## Uncharacterized protein (UTRN) in Gallus gallus [A0A1D5P9A8]

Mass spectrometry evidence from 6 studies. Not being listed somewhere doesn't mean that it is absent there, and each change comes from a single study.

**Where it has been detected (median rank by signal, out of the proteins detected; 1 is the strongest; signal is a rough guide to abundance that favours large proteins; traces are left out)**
• embryonic fibroblasts — no. 640 of 2300 (1 study)
• bursa of Fabricius (Gallus gallus with Reticuloendotheliosis virus) — no. 1300 of 5600 (1 study)
• chondrogenic micromass culture — no. 2000 of 5900 (1 study)
• midbrain — no. 3300 of 5800 (1 study)
• liver — no. 3200 of 5300 (1 study)

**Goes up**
• chondrogenic micromass cultures from chicken embryonic limb bud chondroprogenitor cells | day 15 vs day 1 of chondrogenic culture | 1.7× (n=3)

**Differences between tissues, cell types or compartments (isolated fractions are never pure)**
• Gallus gallus embryo cells | migrasomes (collagen) vs cell body | 1.8× higher (n=3)